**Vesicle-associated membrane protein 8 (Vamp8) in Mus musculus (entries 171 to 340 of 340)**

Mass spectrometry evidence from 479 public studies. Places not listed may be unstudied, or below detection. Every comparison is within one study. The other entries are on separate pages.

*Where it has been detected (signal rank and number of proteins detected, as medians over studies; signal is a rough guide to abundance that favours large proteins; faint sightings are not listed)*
* fibroblasts [no. 2600 of 6400 (2 studies, 2500 to 2800)]
* heart infarct border zone [no. 1800 of 2900 (1 study)]
* calvarial osteoblasts [no. 2300 of 4800 (1 study)]
* subcutaneous adipose tissue [no. 3100 of 8700 (1 study)]
* bEnd.3 cells [no. 2400 of 5300 (2 studies, 1700 to 3100)]
* left atrium [no. 2400 of 5300 (2 studies, 1900 to 3000)]
* B16-F10 cells [no. 2900 of 7400 (1 study)]
* lung tumor [no. 2400 of 5000 (2 studies, 1900 to 2900)]
* heart [no. 2300 of 4600 (15 studies, middle half 1900 to 2600)]
* bone marrow pro/pre-B cells [no. 2200 of 4200 (1 study)]
* cortical astrocytes [no. 2800 of 6500 (1 study)]
* activated CD4+ T cells [no. 2400 of 4600 (2 studies, 2000 to 2800)]
* Neuro-2a cells [no. 3000 of 7200 (2 studies, 1700 to 4400)]
* activated B cells [no. 3100 of 7800 (2 studies, 2900 to 3400)]
* soleus muscle [no. 2500 of 4800 (5 studies, 1300 to 3300)]
* spleen B cells [no. 2800 of 5900 (2 studies, 2500 to 3100)]
* activated splenocytes [no. 2600 of 5000 (1 study)]
* brown adipose tissue [no. 2800 of 6000 (5 studies, 1700 to 3200)]
* cerebellum [no. 2900 of 6000 (4 studies, 2100 to 4000)]
* natural killer cells [no. 2500 of 4600 (1 study)]
* kidney glomerulus [no. 3500 of 8800 (1 study)]
* B cells [no. 2900 of 6000 (1 study)]
* circle of Willis [no. 2400 of 4000 (1 study)]
* cardiomyocytes [no. 2900 of 5800 (2 studies, 2600 to 3200)]
* thoracic aorta [no. 3400 of 7900 (1 study)]
* B16 cells [no. 2800 of 5600 (1 study)]
* dorsal root ganglion [no. 3400 of 7900 (3 studies, 3300 to 3600)]
* naive CD8+ T cells [no. 2600 of 4700 (2 studies, 2100 to 3200)]
* cortical GFP-negative cells [no. 2400 of 3900 (2 studies, 2200 to 2600)]
* cytotoxic T cells [no. 3100 of 6600 (5 studies, 2100 to 3700)]
* small intestine [no. 3000 of 6000 (2 studies, 1500 to 4600)]
* retina [no. 3500 of 7700 (1 study)]
* embryonic stem cells [no. 2800 of 5000 (11 studies, middle half 2300 to 3500)]
* ovary [no. 3300 of 6900 (2 studies, 3100 to 3500)]
* CGR8 cells [no. 3100 of 6000 (1 study)]
* left ventricle [no. 2800 of 4900 (3 studies, 2500 to 3000)]
* proximal colon [no. 3100 of 5900 (1 study)]
* muscle [no. 2400 of 3500 (1 study)]
* astrocytes [no. 3400 of 6800 (2 studies, 3100 to 3700)]
* ileum [no. 3200 of 6100 (1 study)]
* cecum [no. 2700 of 4200 (1 study)]
* right ventricle [no. 3100 of 4900 (3 studies, 2700 to 3100)]
* distal colon [no. 3400 of 6000 (1 study)]
* testis [no. 3900 of 7800 (4 studies, 3400 to 4800)]
* adipose tissue [no. 3500 of 6500 (1 study)]
* diaphragm [no. 3500 of 6100 (1 study)]
* liver sinusoidal endothelial cells [no. 3700 of 6500 (1 study)]
* E0771 cells [no. 3600 of 6000 (1 study)]
* NSC-34 cells [no. 3700 of 6300 (1 study)]
* gastruloids [no. 3600 of 5500 (1 study)]
* ML-1 cells [no. 4000 of 7000 (1 study)]
* LLC cells [no. 3600 of 5500 (1 study)]
* lung fibroblasts [no. 4100 of 7100 (1 study)]
* Th17 cells [no. 4000 of 6000 (1 study)]
* hippocampus [no. 4600 of 7000 (2 studies, 4500 to 4800)]
* posterior presomitic mesoderm [no. 5100 of 7400 (1 study)]
* brain [no. 5400 of 8100 (4 studies, 3500 to 6600)]

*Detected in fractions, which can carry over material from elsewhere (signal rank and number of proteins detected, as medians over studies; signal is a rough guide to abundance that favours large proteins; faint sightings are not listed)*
* RAW264.7 cells, phagosomes [no. 51 of 2800 (1 study)]
* B16-F1 cells, extracellular vesicles [no. 55 of 1500 (1 study)]
* B16-F10 cells, extracellular vesicles [no. 60 of 1400 (2 studies, 52 to 69)]
* B16-F1R2 cells, extracellular vesicles [no. 67 of 1500 (1 study)]
* bone marrow-derived macrophages, phagosomes [no. 120 of 2100 (1 study)]
* bone marrow, membranes [no. 270 of 8500 (1 study)]
* splenic dendritic cells, plasma membrane [no. 160 of 1400 (1 study)]
* brain microvessels, microvascular fragments [no. 490 of 9100 (1 study)]
* Melan-A cells, extracellular vesicles [no. 160 of 830 (1 study)]
* small intestinal epithelial cells, membranes [no. 520 of 6400 (1 study)]
* hepatic stellate cells, membranes [no. 480 of 3900 (1 study)]
* E0771 LM2 cells, plasma membrane [no. 450 of 3300 (1 study)]
* bone marrow-derived dendritic cells, phagosomes [no. 440 of 2300 (1 study)]
* cytotoxic T cells, extracellular vesicles [no. 410 of 1500 (1 study)]
* splenic dendritic cells, intracellular compartment [no. 400 of 1500 (1 study)]
* J774 macrophages, light membranes [no. 610 of 3100 (1 study)]
* dental epithelium, nucleus [no. 500 of 2000 (1 study)]
* iKras PDAC cells, OOPS organic phase [no. 580 of 2600 (1 study)]
* adipocytes, extracellular vesicles [no. 490 of 1800 (1 study)]
* lung, nuclear extract [no. 1000 of 7400 (1 study)]
* kidney, nuclear extract [no. 1000 of 7200 (1 study)]
* T-cell blasts, exosomes [no. 710 of 3100 (1 study)]
* bone marrow neutrophils, neutrophil extracellular traps [no. 950 of 4600 (1 study)]
* lung, extracellular vesicles [no. 870 of 3600 (1 study)]
* C2C12 cells, cytoplasm [no. 1400 of 6900 (1 study)]
* embryonic fibroblasts, membranes [no. 1100 of 3700 (1 study)]
* mesothelial cells, membranes [no. 1700 of 6000 (1 study)]
* gonadal white adipocytes, culture medium [no. 2000 of 6900 (1 study)]

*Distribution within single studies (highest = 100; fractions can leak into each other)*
* glomerular endothelial cells 100, podocytes 69, mesangial cells 21
* kidney 100, liver 40, brain 12
* lung 100, spleen 25, kidney 7, thymus 3
* kidney 100, liver 43, brain 23
* lung 100, bone marrow 53, kidney 51, stomach 44, down to heart 15
* paw skin 100, sciatic nerve 45, dorsal root ganglion 40, dorsal spinal cord 12
* cerebellum 100, septum 51, olfactory bulb 37, tectum 37, down to frontal cortex 23
* fractions of 4T1 cells: 2800 g pellet 100, small extracellular vesicles 49, large extracellular vesicles 38, motile vesicles 26, down to blebbisomes 24

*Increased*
* angiotensin II infusion vs saline [aorta segments of adult male Ldlr-/- mice]: 2.7-fold (n=48)
* anti-CD40 + IL-4 (40 h) vs naive [B cells purified from lymph nodes of adult C57BL/6 mice]: 2.4-fold (n=3)
* anti-IgM + anti-CD40 + IL-4 (40 h) vs naive [B cells purified from lymph nodes of adult C57BL/6 mice]: 1.8-fold (n=3)
* anti-IgM + IL-4 (40 h) vs naive [B cells purified from lymph nodes of adult C57BL/6 mice]: 2.3-fold (n=3)
* wild-type C. rodentium-attached cells (6 dpi) vs uninfected [EpCAM+ colonic epithelial cells sorted from distal colon of C57BL/6 mice]: 1.8-fold (n=3)
* CRM12 C. rodentium-attached cells (6 dpi) vs uninfected [EpCAM+ colonic epithelial cells sorted from distal colon of C57BL/6 mice]: 1.7-fold (n=3)
* 48 h of epiblast-like cell induction vs untreated [mouse embryonic stem cells (E14TG2a) differentiated towards epiblast-like cells]: 1.6-fold (n=4)
* 72 h of epiblast-like cell induction vs untreated [mouse embryonic stem cells (E14TG2a) differentiated towards epiblast-like cells]: 2.5-fold (n=4)
* 4 weeks high-fat diet then 4 weeks chow vs 8 weeks regular chow [epididymal visceral white adipose tissue of mice]: 2.3-fold (n=5)
* heterozygous Chchd10 mutant knock-in vs wild type [heart tissue of mice]: 2.6-fold (n=4)
* cardiac-specific Cox10 knockout vs wild type [heart of young mice]: 1.3-fold (n=5)
* day 4 neutrophils vs day 0 progenitors, control cells [neutrophils differentiated from mouse Hoxb8 cells for 4 days vs mouse Hoxb8 cell-derived progenitors, before differentiation]: 1.7-fold (n=3)
* LPS (6 h) vs untreated [immortalized mouse macrophages (wild type)]: 2.1-fold (n=3)
* Stard7 intestinal epithelial knockout vs Stard7 floxed control, in Apc+/Min mice [intestinal crypts from 100-day-old Apc+/Min mice]: 1.8-fold (n=5)
* differentiated enterocyte-like state (Wnt inhibition with IWP-2) vs crypt-like state (Wnt stimulation with CHIR99021) [mini-gut organoids grown from mouse Lgr5+ intestinal stem cells in Matrigel]: 1.6-fold (n=3)
* differentiated (Wnt inhibition, IWP-2) vs crypt-like (Wnt stimulation, CHIR99021) [mini-gut organoids grown in Matrigel from mouse Lgr5+ intestinal stem cells]: 1.6-fold (n=3)
* SEKI melanoma xenograft cachexia vs tumour-free controls, males [liver of BALB/c nude mice]: 1.4-fold (n=2)
* hepatocyte Tsc1 knockout with RagA GTP vs wild type [livers of adult female mice after 24 h fasting]: 1.3-fold (n=4)
* osmotic stress (sucrose 450 mosm/L, 24 h) vs control medium, both mock transfected [mouse embryonic fibroblast (MEF) cells]: 2-fold (n=5)
* osmotic stress (sucrose 450 mosm/L, 24 h) vs control medium, both Bpgm knockdown [mouse embryonic fibroblast (MEF) cells]: 1.9-fold (n=5)
* valinomycin vs vehicle [mouse NIH-3T3 fibroblasts]: 3.2-fold (n=3)
* postnatal day 15 vs day 10 [oocytes isolated from mouse ovaries]: 1.6-fold (n=6)
* ERK inhibitor (24 h) vs DMSO [primary myoblasts isolated from mouse gastrocnemius muscle and expanded in culture]: 1.8-fold (n=3)
* human aromatase overexpression (AROM+) vs wild type [testis of 11-month-old male mice]: 2.7-fold (n=3)

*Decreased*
* trametinib plus nintedanib (3 days) vs untreated [secreted proteins in concentrated culture supernatant of mouse 9091 pancreatic cancer cells]: 2.5-fold (n=3)
* obese vs lean mice, SEC-isolated AdEVs [adipocyte-derived extracellular vesicles from epididymal white adipose tissue of male C57BL/6J mice, isolated by size-exclusion chromatography]: 2.4-fold (n=4)
* FOXO inhibitor vs none, both with L-carnitine under mTOR inhibitor for 5 days [single pre-implantation mouse embryos]: 1.6-fold (n=5)
* GATA-2 -77 enhancer mutant vs wild type [FACS-sorted blood progenitor cells from mice]: 1.5-fold (n=3)
* Zbed6 knockout vs wild type [C2C12 mouse myoblast cells]: 1.7-fold
* serum/LIF steady state vs 2iL ground state [mouse E14Tg2a embryonic stem cells]: 2.8-fold (n=3)
* 2iL to serum/LIF for 1 day vs 2iL [mouse E14Tg2a embryonic stem cells]: 1.6-fold (n=3)
* 2iL to serum/LIF for 3 days vs 2iL [mouse E14Tg2a embryonic stem cells]: 2.2-fold (n=3)
* CHIR99021 only (PD0325901 withdrawn) for 1 day vs 2iL [mouse E14Tg2a embryonic stem cells]: 1.7-fold (n=3)
* XO vs XX wild type [female 1.8 XX mouse embryonic stem cells]: 2.2-fold (n=6)
* 120 h vs 0 h [mouse embryonic stem cell-derived gastruloids]: 1.6-fold (n=3)
* high-fat diet-induced obesity vs chow-fed control [inguinal white adipose tissue of adult male C57BL/6J mice]: 1.7-fold (n=5)
* unilateral ureteral obstruction vs sham operation [kidney of adult mice]: 2.1-fold (n=5)
* AML1-ETO-driven vs MLL-AF9-driven leukemia [leukemia stem cell-enriched GFP+Kit+ bone marrow cells from mice transplanted with LSK cells transduced with an oncogene]: 1.7-fold (n=4)
* Ndufs4 knockout vs non-targeting control [allograft tumors of mouse melanoma cells grown in C57BL/6 mice]: 1.4-fold (n=4)
* 24 h activation with anti-CD3/CD28 vs resting, young mice [naive CD4+ T cells purified from spleens of mice]: 1.7-fold (n=3)
* 24 h 2D culture of primary hepatocytes vs whole liver [primary hepatocytes isolated from liver of adult male C57BL/6NTac mice and 2D-cultured vs liver of adult male C57BL/6NTac mice]: 2.4-fold (n=8)
* high-fat diet vs control diet [subcutaneous white adipose tissue of adult male C57BL/6 mice]: 2.1-fold (n=6)

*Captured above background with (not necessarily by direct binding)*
* FZD4-BioID pull-down vs GFP-BioID pull-down [streptavidin pull-downs of V5-FZD4-BioID from mouse bEnd.3 brain endothelial cells vs streptavidin pull-downs of GFP-BioID from mouse bEnd.3 brain endothelial cells]: 3.9-fold (n=2)
* CD2-OST pull-down vs untagged wild-type control, non-stimulated [Strep-Tactin pull-downs from primary CD4+ T cells of mice]: 4.1-fold (n=3)
* C15-TurboID proximity labeling vs 802-TurboID control [streptavidin pull-downs from mouse cells expressing ectromelia virus C15 protein constructs]: quantified only in Turbo-C15 (n=5)
* LysoTag lysosome IP vs mock IP [anti-HA pull-downs from homozygous VPS35 D620N knock-in mouse embryonic fibroblasts]: 6.2-fold (n=6)
* cilia-targeted BioID2 vs BioID2 alone, both wild type [streptavidin pull-downs from biotin-labelled mouse IMCD3 cells]: 2-fold (n=6, technical repeats)
* TMEM192-3xHA anti-HA LysoIP vs untagged background, cells expressing human APOE3 [anti-HA lysosome immunoprecipitates from mouse Neuro-2a neuroblastoma cells]: 15-fold (n=3)

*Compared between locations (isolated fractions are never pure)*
* MoVes vs small EVs [extracellular vesicles from mouse 4T1 breast cancer cells]: 1.7-fold lower (n=3)
* MoVes vs large EVs [extracellular vesicles from mouse 4T1 breast cancer cells]: 1.7-fold lower (n=3)
* CD11b-high vs CD11b-low precursors, both from control mice [Mus musculus bone marrow monocytes]: 1.5-fold higher (n=4)
* isolated brain endothelial cells vs full brain tissue [Mus musculus]: quantified only in Brain endothelial cells (n=4)
* cerebellum vs frontal cortex [Mus musculus]: 3.7-fold higher (n=8)
* dorsal spinal cord vs dorsal root ganglia [Mus musculus]: 3.2-fold lower (n=6)
* kidney vs brain [Mus musculus]: 7.9-fold higher (n=2)
* kidney vs brain [Mus musculus]: 4.3-fold higher (n=2)
* kidney vs liver, ZT4 [Mus musculus nuclear extract]: 3.4-fold higher (n=3)
* kidney vs liver, ZT7 [Mus musculus nuclear extract]: 2.9-fold higher (n=3)
* liver vs brain [Mus musculus]: 3.2-fold higher (n=2)
* liver vs brain [Mus musculus]: 1.8-fold higher (n=2)
* lung vs kidney [Mus musculus]: 12-fold higher (n=3)
* lung vs liver [Mus musculus membranes]: 9.8-fold higher (n=3)
* lung vs liver, ZT7 [Mus musculus nuclear extract]: 5.9-fold higher (n=3)
* lung vs liver, ZT10 [Mus musculus nuclear extract]: 3-fold higher (n=3)
* mesangial cells vs endothelial cells [Mus musculus]: 4.4-fold lower (n=5)
* sorted mast cells vs total peritoneal exudate cells [Mus musculus]: 2.3-fold higher (n=6)
* preCFU-E vs preMegE, both wild type [Mus musculus]: 2.1-fold lower (n=3)
* TIS vs parental cell lysate [Mus musculus T-cell blasts]: 9-fold higher (n=3)
* exosomes vs parental cell lysate [Mus musculus T-cell blasts]: 14-fold higher (n=3)
* TIS vs parental cell lysate [Mus musculus T-cell blasts]: 24-fold higher (n=3)
* exosomes vs parental cell lysate [Mus musculus T-cell blasts]: 26-fold higher (n=3)
* thymus vs spleen [Mus musculus]: 8.3-fold lower (n=3)

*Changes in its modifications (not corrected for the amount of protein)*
* S18 phosphorylation (O70404): ruxolitinib and EPO vs EPO alone, wild-type JAK2 [mouse Ba/F3 pro-B cells expressing JAK2]: 1.7-fold lower (n=4)
* S18 phosphorylation (O70404): MEK inhibitor vs DMSO [mouse Ba/F3 pro-B cells expressing JAK2 V617F]: 1.8-fold higher (n=4)
* T54 phosphorylation (O70404): Ybx1 shRNA knockdown vs non-targeting shRNA [mouse Ba/F3 pro-B cells expressing JAK2 V617F]: 4.5-fold lower (n=4)
* T54 phosphorylation (O70404): quizartinib (24 h) vs untreated [mouse Ba/F3 cells expressing FLT3-ITD with the insertion in the juxtamembrane domain]: 2.4-fold higher (n=4)
* T54 phosphorylation (O70404): BVD-523 vs no inhibitor, Erk1 R84S, day 3 [mouse NIH3T3 cell clones stably expressing human Erk1]: 2.7-fold lower (n=3)